## Zeb2 (Zinc finger E-box binding homeobox 2) in Rattus norvegicus

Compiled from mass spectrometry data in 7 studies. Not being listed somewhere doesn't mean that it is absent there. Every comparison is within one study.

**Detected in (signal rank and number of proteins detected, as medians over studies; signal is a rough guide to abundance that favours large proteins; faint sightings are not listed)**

* NR8383 cells: no. 3000 of 6000 (1 study)
* heart primordium: no. 3700 of 7200 (1 study)
* trigeminal ganglion: no. 3200 of 4800 (1 study)
* frontal cortex: no. 4300 of 6700 (1 study)
* bone marrow mesenchymal stromal cells: no. 4900 of 7300 (1 study)

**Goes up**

* neonatal rat ventricular myocytes in culture | Tbx18 transduction vs GFP transduction | 1.5× (n=5)

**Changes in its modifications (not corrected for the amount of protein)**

* S705 phosphorylation (E9PTC3): differentiated rat L6 myotubes | hyperosmotic stress vs untreated | 2× lower (n=3)
* S707 phosphorylation (E9PTC3): differentiated rat L6 myotubes | hyperosmotic stress vs untreated | 2× lower (n=3)
* S780 phosphorylation (E9PTC3): differentiated rat L6 myotubes | hyperosmotic stress vs untreated | 3.7× lower (n=3)